Os02g0533800, Os02g0533800 protein, Oryza sativa [Q0E0P2]

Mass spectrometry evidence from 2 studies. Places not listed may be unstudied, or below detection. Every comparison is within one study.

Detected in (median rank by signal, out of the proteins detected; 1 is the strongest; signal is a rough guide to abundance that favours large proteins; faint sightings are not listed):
• seed	rank 1900 of 6000 (1 study)
• leaf	rank 4300 of 7500 (1 study)

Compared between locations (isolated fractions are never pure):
• seed vs leaf [Oryza sativa]: quantified only in seed (n=3)